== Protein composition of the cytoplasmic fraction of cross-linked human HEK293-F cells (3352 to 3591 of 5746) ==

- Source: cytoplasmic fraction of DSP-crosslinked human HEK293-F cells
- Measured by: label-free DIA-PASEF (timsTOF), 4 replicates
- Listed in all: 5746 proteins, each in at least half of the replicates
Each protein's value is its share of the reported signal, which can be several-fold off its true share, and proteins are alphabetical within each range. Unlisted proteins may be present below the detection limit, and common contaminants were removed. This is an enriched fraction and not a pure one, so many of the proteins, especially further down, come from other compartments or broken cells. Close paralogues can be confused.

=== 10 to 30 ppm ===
gene	accession	protein_name	usual_location
ABAT	P80404	4-aminobutyrate aminotransferase, mitochondrial	mitochondrion
ACSF3	Q4G176	Malonate--CoA ligase ACSF3, mitochondrial	mitochondrion
AGO2	Q9UKV8	Protein argonaute-2	cytoplasm and p-body
AKT3	Q9Y243	RAC-gamma serine/threonine-protein kinase	nucleus and cytoplasm
AMFR	Q9UKV5	E3 ubiquitin-protein ligase AMFR	endoplasmic reticulum
AP3M2	P53677	AP-3 complex subunit mu-2	Golgi and cytoplasmic vesicle membrane
APLP2	Q06481	Amyloid beta precursor like protein 2	cell membrane and nucleus
APP	P05067	Amyloid-beta precursor protein	cell membrane and membrane
ARHGAP35	Q9NRY4	Rho GTPase-activating protein 35	cytoplasm and cytoskeleton
ASF1A	Q9Y294	Histone chaperone ASF1A	nucleus and chromosome
ATP5PB	P24539	ATP synthase peripheral stalk subunit b, mitochondrial	mitochondrion
ATR	Q13535	Serine/threonine-protein kinase ATR	nucleus and chromosome
AVEN	Q9NQS1	Cell death regulator Aven	endomembrane system
BBS1	Q8NFJ9	BBSome complex member BBS1	cell projection and cilium membrane
BCKDHB	P21953	2-oxoisovalerate dehydrogenase subunit beta, mitochondrial	mitochondrion
BCKDK	O14874	Branched-chain alpha-ketoacid dehydrogenase kinase	mitochondrion
BRD4	O60885	Bromodomain-containing protein 4	nucleus and chromosome
BUD23	O43709	18S rRNA (guanine-N(7))-methyltransferase	nucleus and nucleoplasm
C11orf68	Q9H3H3	UPF0696 protein C11orf68	
C1orf198	Q9H425	Uncharacterized protein C1orf198	cytoplasm
C2CD5	Q86YS7	C2 domain-containing protein 5	cytoplasmic vesicle membrane and cytoplasm
C5orf22	Q49AR2	UPF0489 protein C5orf22	
C9orf78	Q9NZ63	Splicing factor C9orf78	nucleus and chromosome
CADM1	Q9BY67	Cell adhesion molecule 1	cell membrane and synapse
CALM1/CALM2/CALM3	P0DP23	Calmodulin-1	cytoplasm and cytoskeleton
CAMLG	P49069	Guided entry of tail-anchored proteins factor CAMLG	endoplasmic reticulum
CCDC12	Q8WUD4	Coiled-coil domain-containing protein 12	
CCNK	O75909	Cyclin-K	nucleus
CDC45	O75419	Cell division control protein 45 homolog	nucleus and chromosome
CDK7	P50613	Cyclin-dependent kinase 7	nucleus and cytoplasm
CDK9	P50750	Cyclin-dependent kinase 9	nucleus and cytoplasm
CFAP36	Q96G28	Cilia- and flagella-associated protein 36	nucleus and cytoplasm
CKS1B	P61024	Cyclin-dependent kinases regulatory subunit 1	
CLP1	Q92989	Polyribonucleotide 5'-hydroxyl-kinase Clp1	nucleus
CLU	P10909	Clusterin	secreted and cytoplasm
CNOT4	O95628	CCR4-NOT transcription complex subunit 4	cytoplasm and nucleus
CNOT6	Q9ULM6	CCR4-NOT transcription complex subunit 6	cytoplasm and nucleus
CNOT9	Q92600	CCR4-NOT transcription complex subunit 9	nucleus and cytoplasm
COG8	Q96MW5	Conserved oligomeric Golgi complex subunit 8	Golgi
COMMD9	Q9P000	COMM domain-containing protein 9	nucleus and cytoplasmic vesicle
CPS1	P31327	Carbamoyl-phosphate synthase [ammonia], mitochondrial	mitochondrion and nucleus
CSTF2T	Q9H0L4	Cleavage stimulation factor subunit 2 tau variant	nucleus
CTSZ	Q9UBR2	Cathepsin Z	lysosome
CTTNBP2NL	Q9P2B4	CTTNBP2 N-terminal-like protein	cell projection and lamellipodium
CUEDC2	Q9H467	CUE domain-containing protein 2	cytoplasm and nucleus
CYTH1	Q15438	Cytohesin-1	cell membrane and cytoplasm
DCP1B	Q8IZD4	mRNA-decapping enzyme 1B	cytoplasm and nucleus
DDX41	Q9UJV9	Probable ATP-dependent RNA helicase DDX41	nucleus and cytoplasm
DDX49	Q9Y6V7	Probable ATP-dependent RNA helicase DDX49	nucleus and nucleolus
DECR2	Q9NUI1	Peroxisomal 2,4-dienoyl-CoA reductase [(3E)-enoyl-CoA-producing]	peroxisome
DFFB	O76075	DNA fragmentation factor subunit beta	cytoplasm and nucleus
DHX34	Q14147	Probable ATP-dependent RNA helicase DHX34	
DHX8	Q14562	ATP-dependent RNA helicase DHX8	nucleus
DPF2	Q92785	Zinc finger protein ubi-d4	nucleus and cytoplasm
DPH1	Q9BZG8	2-(3-amino-3-carboxypropyl)histidine synthase subunit 1	nucleus and cytoplasm
DPH7	Q9BTV6	Diphthine methyltransferase	
DVL2	O14641	Segment polarity protein dishevelled homolog DVL-2	cell membrane and cytoplasm
EBNA1BP2	Q99848	Probable rRNA-processing protein EBP2	nucleus and nucleolus
EGLN1	Q9GZT9	Egl nine homolog 1	cytoplasm and nucleus
ELAVL2	Q12926	ELAV-like protein 2	
ELP6	Q0PNE2	Elongator complex protein 6	cytoplasm and nucleus
EMC4	Q5J8M3	ER membrane protein complex subunit 4	endoplasmic reticulum
EPS8	Q12929	Epidermal growth factor receptor kinase substrate 8	cytoplasm and cell cortex
ERMP1	Q7Z2K6	Endoplasmic reticulum metallopeptidase 1	endoplasmic reticulum
EXOC1	Q9NV70	Exocyst complex component 1	midbody and midbody ring
EXOC6B	Q9Y2D4	Exocyst complex component 6B	
EXOSC3	Q9NQT5	Exosome complex component RRP40	cytoplasm and nucleus
FAM3C	Q92520	Protein FAM3C	secreted and cytoplasmic vesicle
FANCD2	Q9BXW9	Fanconi anemia group D2 protein	nucleus
FBN2	P35556	Fibrillin-2	secreted and extracellular space
GATAD2A	Q86YP4	Transcriptional repressor p66-alpha	nucleus and chromosome
GATB	O75879	Glutamyl-tRNA(Gln) amidotransferase subunit B, mitochondrial	mitochondrion
GCFC2	P16383	Intron Large complex component GCFC2	nucleus and nucleoplasm
GHITM	Q9H3K2	Growth hormone-inducible transmembrane protein	mitochondrion
GIT2	Q14161	ARF GTPase-activating protein GIT2	
GLG1	Q92896	Golgi apparatus protein 1	Golgi and cytoplasm
GPN2	Q9H9Y4	GPN-loop GTPase 2	
GTF2E2	P29084	Transcription initiation factor IIE subunit beta	nucleus
GTSE1	Q9NYZ3	G2 and S phase-expressed protein 1	cytoplasm and cytoskeleton
H1-3	P16402	Histone H1.3	nucleus and chromosome
HAUS8	Q9BT25	HAUS augmin-like complex subunit 8	cytoplasm and cytoskeleton
HEATR1	Q9H583	HEAT repeat-containing protein 1	nucleus and nucleolus
HECTD3	Q5T447	E3 ubiquitin-protein ligase HECTD3	cytoplasm and perinuclear region
HMOX1	P09601	Heme oxygenase 1	endoplasmic reticulum
HOOK1	Q9UJC3	Protein Hook homolog 1	cytoplasm and cytoskeleton
HSPA1A/HSPA1B	P0DMV8	Heat shock 70 kDa protein 1A	cytoplasm and nucleus
IFRD2	Q12894	Interferon-related developmental regulator 2	
IFT52	Q9Y366	Intraflagellar transport protein 52 homolog	cell projection and cilium
IGSF8	Q969P0	Immunoglobulin superfamily member 8	cell membrane
IKBIP	Q70UQ0	Inhibitor of nuclear factor kappa-B kinase-interacting protein	endoplasmic reticulum
IMPACT	Q9P2X3	Protein IMPACT	cytoplasm
ITCH	Q96J02	E3 ubiquitin-protein ligase Itchy homolog	cell membrane and cytoplasm
ITGA5	P08648	Integrin alpha-5	cell membrane and cell junction
KATNA1	O75449	Katanin p60 ATPase-containing subunit A1	cytoplasm and midbody
KCMF1	Q9P0J7	E3 ubiquitin-protein ligase KCMF1	cytoplasm and late endosome
KCTD17	Q8N5Z5	BTB/POZ domain-containing protein KCTD17	cytoplasm
KDM5C	P41229	Lysine-specific demethylase 5C	nucleus
KIAA0930	Q6ICG6	Uncharacterized protein KIAA0930	
KIF21A	Q7Z4S6	Kinesin-like protein KIF21A	cytoplasm and cytoskeleton
KIF4A	O95239	Chromosome-associated kinesin KIF4A	nucleus and cytoplasm
LMBRD1	Q9NUN5	Lysosomal cobalamin transport escort protein LMBD1	endoplasmic reticulum and lysosome
LMNA	P02545	Prelamin-A/C	nucleus and nucleoplasm
LSM14B	Q9BX40	Protein LSM14 homolog B	cytoplasm and cytoplasmic ribonucleoprotein granule
LZTR1	Q8N653	Leucine-zipper-like transcriptional regulator 1	endomembrane system and recycling endosome
MAEA	Q7L5Y9	E3 ubiquitin-protein transferase MAEA	cytoplasm and nucleus
MANBA	O00462	Beta-mannosidase	lysosome
MAVS	Q7Z434	Mitochondrial antiviral-signaling protein	mitochondrion and peroxisome
MBLAC2	Q68D91	Acyl-coenzyme A thioesterase MBLAC2	endoplasmic reticulum and cell membrane
MBOAT7	Q96N66	Membrane-bound acylglycerophosphatidylinositol O-acyltransferase MBOAT7	endoplasmic reticulum
MED16	Q9Y2X0	Mediator of RNA polymerase II transcription subunit 16	nucleus
MED20	Q9H944	Mediator of RNA polymerase II transcription subunit 20	nucleus
METTL16	Q86W50	RNA N(6)-adenosine-methyltransferase METTL16	nucleus and cytoplasm
MFGE8	Q08431	Lactadherin	membrane and secreted
Mgu	P10746	Uroporphyrinogen-III synthase	cytoplasm and cytosol
MIOS	Q9NXC5	GATOR2 complex protein MIOS	lysosome
MLH1	P40692	DNA mismatch repair protein Mlh1	nucleus and chromosome
MORF4L1	B3KTM8	Mortality factor 4-like protein 1	
MRGBP	Q9NV56	MRG/MORF4L-binding protein	nucleus
MRPL18	Q9H0U6	Large ribosomal subunit protein uL18m	mitochondrion
MRPL49	Q13405	Large ribosomal subunit protein mL49	mitochondrion
MRPS24	Q96EL2	Small ribosomal subunit protein uS3m	mitochondrion
MRTFA	A0A494BZX7	Myocardin related transcription factor A	
MSI1	O43347	RNA-binding protein Musashi homolog 1	cytoplasm and nucleus
MTARC1	Q5VT66	Mitochondrial amidoxime-reducing component 1	mitochondrion and membrane
MTCH1	Q9NZJ7	Mitochondrial carrier homolog 1	mitochondrion
MTMR12	Q9C0I1	Myotubularin-related protein 12	cytoplasm and sarcoplasmic reticulum
NAA35	Q5VZE5	N-alpha-acetyltransferase 35, NatC auxiliary subunit	cytoplasm
NANP	Q8TBE9	N-acylneuraminate-9-phosphatase	
NBN	O60934	Nibrin	nucleus and chromosome
NDUFAF5	Q5TEU4	Arginine-hydroxylase NDUFAF5, mitochondrial	mitochondrion
NFATC2IP	Q8NCF5	NFATC2-interacting protein	nucleus and cytoplasm
NFU1	Q9UMS0	NFU1 iron-sulfur cluster scaffold homolog, mitochondrial	mitochondrion and cytoplasm
NHP2	Q9NX24	H/ACA ribonucleoprotein complex subunit 2	nucleus and nucleolus
NIBAN1	Q9BZQ8	Protein Niban 1	cytoplasm and membrane
NIFK	Q9BYG3	MKI67 FHA domain-interacting nucleolar phosphoprotein	nucleus and nucleolus
NOPCHAP1	Q8N5I9	NOP protein chaperone 1	nucleus
NPTN	Q9Y639	Neuroplastin	cell membrane and postsynaptic density
NR3C1	P04150	Glucocorticoid receptor	cytoplasm and nucleus
NSUN4	Q96CB9	5-cytosine rRNA methyltransferase NSUN4	mitochondrion
NT5DC3	Q86UY8	5'-nucleotidase domain-containing protein 3	
NUCB1	Q02818	Nucleobindin-1	Golgi and cytoplasm
NUP214	P35658	Nuclear pore complex protein Nup214	nucleus and nuclear pore complex
NUP58	Q9BVL2	Nucleoporin p58/p45	nucleus and nuclear pore complex
NUP85	Q9BW27	Nuclear pore complex protein Nup85	nucleus and nuclear pore complex
NXF1	Q9UBU9	Nuclear RNA export factor 1	nucleus and nucleoplasm
OXNAD1	Q96HP4	Oxidoreductase NAD-binding domain-containing protein 1	
PAN2	Q504Q3	PAN2-PAN3 deadenylation complex catalytic subunit PAN2	cytoplasm and p-body
PARD6B	Q9BYG5	Partitioning defective 6 homolog beta	cytoplasm and cell membrane
PCCB	P05166	Propionyl-CoA carboxylase beta chain, mitochondrial	mitochondrion
PDE4DIP	A0A994J5E0	Phosphodiesterase 4D interacting protein	
PDHX	O00330	Pyruvate dehydrogenase protein X component, mitochondrial	mitochondrion
PDK1	Q15118	[Pyruvate dehydrogenase (acetyl-transferring)] kinase isozyme 1, mitochondrial	mitochondrion
PDLIM7	Q9NR12	PDZ and LIM domain protein 7	cytoplasm and cytoskeleton
PDZD11	Q5EBL8	PDZ domain-containing protein 11	secreted and cytoplasm
PI4K2B	Q8TCG2	Phosphatidylinositol 4-kinase type 2-beta	cytoplasm and cytosol
PIK3C3	Q8NEB9	Phosphatidylinositol 3-kinase catalytic subunit type 3	midbody and late endosome
PJA2	O43164	E3 ubiquitin-protein ligase Praja-2	cytoplasm and cell membrane
PML	P29590	Protein PML	nucleus and nucleoplasm
POGLUT2	Q6UW63	Protein O-glucosyltransferase 2	endoplasmic reticulum
POLDIP3	Q9BY77	Polymerase delta-interacting protein 3	nucleus and cytoplasm
PPP1R11	O60927	E3 ubiquitin-protein ligase PPP1R11	
PPP1R13L	Q8WUF5	RelA-associated inhibitor	cytoplasm and nucleus
PQBP1	O60828	Polyglutamine-binding protein 1	nucleus and cytoplasmic granule
PRMT7	Q9NVM4	Protein arginine N-methyltransferase 7	cytoplasm and cytosol
PRPF3	O43395	U4/U6 small nuclear ribonucleoprotein Prp3	nucleus
PTPN2	P17706	Tyrosine-protein phosphatase non-receptor type 2	endoplasmic reticulum and nucleus
PTPN9	P43378	Tyrosine-protein phosphatase non-receptor type 9	cytoplasm
PWP1	Q13610	Periodic tryptophan protein 1 homolog	nucleus and nucleolus
PWP2	Q15269	Periodic tryptophan protein 2 homolog	nucleus and nucleolus
RAB11FIP1	Q6WKZ4	Rab11 family-interacting protein 1	recycling endosome and cytoplasmic vesicle
RAB12	Q6IQ22	Ras-related protein Rab-12	recycling endosome membrane and lysosome
RAP2B	P61225	Ras-related protein Rap-2b	recycling endosome membrane
RARS2	Q5T160	Probable arginine--tRNA ligase, mitochondrial	mitochondrion
RB1	P06400	Retinoblastoma-associated protein	nucleus and cytoplasm
RBFOX2	A0A8Q3WKT3	RNA binding protein fox-1 homolog 2	
RBMS1	P29558	RNA-binding motif, single-stranded-interacting protein 1	nucleus
RCC1L	Q96I51	RCC1-like G exchanging factor-like protein	mitochondrion
RIPK2	O43353	Receptor-interacting serine/threonine-protein kinase 2	cytoplasm and cell membrane
RIPOR1	Q6ZS17	Rho family-interacting cell polarization regulator 1	cytoplasm and Golgi
RNASEH2B	Q5TBB1	Ribonuclease H2 subunit B	nucleus
RNF5	Q99942	E3 ubiquitin-protein ligase RNF5	cell membrane and mitochondrion
RPP14	O95059	Ribonuclease P protein subunit p14	nucleus and nucleolus
SAP30BP	Q9UHR5	SAP30-binding protein	nucleus
SATB1	Q01826	DNA-binding protein SATB1	nucleus and pml body
SCCPDH	Q8NBX0	Saccharopine dehydrogenase-like oxidoreductase	
SEC24B	O95487	Protein transport protein Sec24B	cytoplasmic vesicle and copii-coated vesicle membrane
SEL1L	Q9UBV2	Protein sel-1 homolog 1	endoplasmic reticulum
SGTB	Q96EQ0	Small glutamine-rich tetratricopeptide repeat-containing protein beta	
SHOC2	Q9UQ13	Leucine-rich repeat protein SHOC-2	cytoplasm and nucleus
SLC16A1	P53985	Monocarboxylate transporter 1	cell membrane and basolateral cell membrane
SLC27A4	Q6P1M0	Long-chain fatty acid transport protein 4	endoplasmic reticulum
SLC39A14	Q15043	Metal cation symporter ZIP14	cell membrane and apical cell membrane
SLMAP	Q14BN4	Sarcolemmal membrane-associated protein	cell membrane and sarcolemma
SLTM	Q9NWH9	SAFB-like transcription modulator	nucleus
SMNDC1	O75940	Survival of motor neuron-related-splicing factor 30	nucleus and cajal body
SNRNP27	Q8WVK2	U4/U6.U5 small nuclear ribonucleoprotein 27 kDa protein	nucleus
SNX24	Q9Y343	Sorting nexin-24	cytoplasmic vesicle membrane
SORBS3	O60504	Vinexin	cell junction and cytoplasm
SPICE1	Q8N0Z3	Spindle and centriole-associated protein 1	cytoplasm and cytoskeleton
STAMBPL1	Q96FJ0	AMSH-like protease	
STEEP1	Q9H5V9	STING ER exit protein	cytoplasm and endoplasmic reticulum
STX17	P56962	Syntaxin-17	endoplasmic reticulum and smooth endoplasmic reticulum membrane
STX5	Q13190	Syntaxin-5	endoplasmic reticulum and Golgi
SUPV3L1	Q8IYB8	ATP-dependent RNA helicase SUPV3L1, mitochondrial	nucleus and mitochondrion
TBC1D22A	Q8WUA7	TBC1 domain family member 22A	
TBP	P20226	TATA-box-binding protein	nucleus
TCP11L1	Q9NUJ3	T-complex protein 11-like protein 1	
THNSL1	Q8IYQ7	Threonine synthase-like 1	
THOC1	Q96FV9	THO complex subunit 1	nucleus and nucleoplasm
THOC5	Q13769	THO complex subunit 5	nucleus and cytoplasm
TLE4	Q04727	Transducin-like enhancer protein 4	nucleus
TMED8	Q6PL24	Protein TMED8	
TMEM165	Q9HC07	Putative divalent cation/proton antiporter TMEM165	Golgi
TMEM167A	Q8TBQ9	Protein kish-A	Golgi
TNIK	Q9UKE5	TRAF2 and NCK-interacting protein kinase	nucleus and cytoplasm
TOE1	Q96GM8	Target of EGR1 protein 1	nucleus and nucleolus
TOP2B	Q02880	DNA topoisomerase 2-beta	nucleus and nucleolus
TOR1AIP1	Q5JTV8	Torsin-1A-interacting protein 1	nucleus
TPRKB	Q9Y3C4	EKC/KEOPS complex subunit TPRKB	cytoplasm and cytosol
TRAPPC13	A5PLN9	Trafficking protein particle complex subunit 13	
TRAPPC2L	Q9UL33	Trafficking protein particle complex subunit 2-like protein	cytoplasm and perinuclear region
TRIM33	Q9UPN9	E3 ubiquitin-protein ligase TRIM33	nucleus
TSC2	A0A2R8YDR3	Tuberin	
TSEN54	Q7Z6J9	tRNA-splicing endonuclease subunit Sen54	nucleus and nucleolus
TTC39C	Q8N584	Tetratricopeptide repeat protein 39C	
TTC5	Q8N0Z6	Tetratricopeptide repeat protein 5	nucleus and cytoplasm
UBE2J1	Q9Y385	Ubiquitin-conjugating enzyme E2 J1	endoplasmic reticulum
UBR2	Q8IWV8	E3 ubiquitin-protein ligase UBR2	nucleus and chromosome
UCKL1	Q9NWZ5	Uridine-cytidine kinase-like 1	cytoplasm and nucleus
UPRT	Q96BW1	Uracil phosphoribosyltransferase homolog	cytoplasm and nucleus
UQCR10	Q9UDW1	Cytochrome b-c1 complex subunit 9	mitochondrion
USP8	P40818	Ubiquitin carboxyl-terminal hydrolase 8	cytoplasm and nucleus
WARS2	Q9UGM6	Tryptophan--tRNA ligase, mitochondrial	mitochondrion
WASHC2C	Q9Y4E1	WASH complex subunit 2C	early endosome membrane and cell membrane
WDCP	Q9H6R7	WD repeat and coiled-coil-containing protein	
WDR36	Q8NI36	WD repeat-containing protein 36	nucleus and nucleolus
WDR5	P61964	WD repeat-containing protein 5	nucleus
XYLB	O75191	Xylulose kinase	
ZC3H7B	Q9UGR2	Zinc finger CCCH domain-containing protein 7B	nucleus
ZYG11B	Q9C0D3	Protein zyg-11 homolog B	cytoplasm